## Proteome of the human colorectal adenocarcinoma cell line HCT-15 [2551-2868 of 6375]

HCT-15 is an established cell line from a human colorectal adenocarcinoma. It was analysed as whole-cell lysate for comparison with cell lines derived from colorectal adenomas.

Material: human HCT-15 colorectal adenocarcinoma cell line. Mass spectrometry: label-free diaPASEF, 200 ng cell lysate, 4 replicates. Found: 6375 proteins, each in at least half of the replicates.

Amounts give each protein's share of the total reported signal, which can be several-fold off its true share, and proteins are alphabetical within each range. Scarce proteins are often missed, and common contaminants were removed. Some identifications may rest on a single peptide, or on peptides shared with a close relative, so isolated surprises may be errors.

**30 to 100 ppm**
* ABCE1
* ACLY
* ACYP2
* ADGRF1
* AFDN
* AGPS
* ARL6IP5
* ARL8B
* ARMC10
* ASPSCR1
* ATF3
* ATP2B1
* ATP6V0D1
* ATP6V1A
* AZI2
* B4GALT5
* BBX
* BOP1
* BORCS8
* BRAT1
* BZW1
* BZW2
* C11orf98
* CAND1
* CASP3
* CCNY
* CD109
* CDKN2AIP
* CDR2
* CEP131
* CEP250
* CETN3
* CFAP298
* CHD4
* CLDND1
* CNOT9
* COA5
* COIL
* COMT
* COPS3
* COQ7
* CRABP2
* CTNNB1
* DAB2
* DERPC
* DHFR
* DNAJB6
* DNAJC17
* DNAJC19
* DNAJC24
* DNTTIP2
* DSP
* DTNBP1
* EIF1AX
* EIF2S1
* EIF2S3
* EIF3M
* EIF4G2
* ELF1
* ELFN2
* ELK1
* ENO2
* ENTPD2
* EPDR1
* EPS8L2
* ERBIN
* ERLIN2
* FAM222B
* FAM241B
* FBXO2
* FBXO30
* FDPS
* FIZ1
* FLOT2
* FOSL1
* FUCA2
* FYCO1
* G6PD
* GAK
* GATD1
* GEMIN8
* GET3
* GGA2
* GLMP
* GNA11
* GNAI1
* GNB2
* GNG4
* GPATCH8
* GPC4
* GPD2
* GSN
* GTF3C2
* HADH
* HADHA
* HDHD5
* HIBCH
* HIGD1A
* HM13
* HOXB8
* HPCAL4
* IFT20
* IL10RB
* ING5
* INO80E
* IPO4
* ISOC2
* JAG1
* KHDRBS3
* KRT7
* L1CAM
* LAMC2
* LAMTOR3
* LAT2
* LRFN4
* LRRC57
* LSM14B
* LUC7L
* MBLAC1
* MBNL2
* MCM6
* MCRIP2
* MDM4
* ME2
* METAP1
* MGME1
* MICB
* MIS18A
* MKI67
* MLLT1
* MLPH
* MMGT1
* MND1
* MNT
* MRPL15
* MRPL38
* MRPL44
* MRPS18B
* MRPS7
* NAGPA
* NBL1
* NCOA6
* NDEL1
* NDUFAF1
* NDUFB2
* NDUFV1
* NEBL
* NELFE
* NEU1
* NFIB
* NGDN
* NIBAN2
* NIT1
* NOP2
* NR2F6
* NSL1
* NSMCE3
* NSUN2
* NTAQ1
* NTMT1
* NTPCR
* NUP43
* OSTM1
* OTUD5
* OTUD7B
* PABPC4
* PACSIN1
* PACSIN3
* PCK2
* PDXDC1
* PEX5
* PHC1
* PITPNB
* PLCB3
* PLIN2
* PLSCR1
* PPFIBP1
* PPM1A
* PPP1CC
* PPP6R1
* PREP
* PROSER1
* PRR15
* PRRC2B
* PSMC3IP
* PTCD3
* PTPN1
* PTPN11
* PTPN9
* PTPRA
* PTPRK
* PUS7
* RAB8B
* RAD51AP1
* RALY
* RANGRF
* RBBP8
* RBFA
* RBM22
* RBM25
* RBM26
* RBM6
* RDH13
* REX1BD
* RIF1
* RNASEH2A
* RNF169
* RNF40
* RNPEP
* RPAP3
* RREB1
* RRP1
* RSRC1
* RTF1
* RTL8C
* RYR2
* SAPCD2
* SASS6
* SDCCAG8
* SDHAF2
* SEC13
* SEC61B
* SEPTIN7
* SGSH
* SH3GLB2
* SIGIRR
* SLC25A20
* SLC30A1
* SLC7A1
* SLMAP
* SLTM
* SMIM8
* SMN1
* SNRNP27
* SNW1
* SNX5
* SORL1
* SPAG9
* SPCS2
* SRPRB
* STK26
* STX16
* STX6
* STX8
* SURF6
* SWAP70
* SYF2
* TAPBP
* TBC1D12
* TFEB
* THOP1
* TICAM1
* TMED8
* TMEM179B
* TMEM230
* TRAPPC12
* TRIM24
* TRIM25
* TSC22D2
* TSC22D3
* TSPAN6
* TTLL12
* TXNDC15
* U2AF2
* U2SURP
* UGP2
* ULBP3
* UNC119
* UQCRC2
* USP11
* VARS1
* VPS35
* WASH6P
* WDR18
* WDR44
* WDR82
* WIPF2
* WNK1
* XPNPEP1
* YRDC
* ZC3H10
* ZHX3
* ZNF24
* ZNF326
* ZNF581
* ZNF609
* ZNHIT6
* ZNRF2

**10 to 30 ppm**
* ANKRD17
* ARF6
* BICRA
* CADM4
* CCDC85C
* CDC42SE2
* COX20
* CRTC2
* CUTC
* DNAJB14
* DNAJC2
* GBA1
* GTF2I
* IDH2
* LACTB2
* LTBR
* MRPL13
* NELFCD
* NOP10
* NUP93
* PI4K2A
* PRMT5
* RNF13
* SIPA1L3
* SLC44A1
* SMARCD2
* SYT1
* TM9SF4
* TRAPPC2L
* ZNF503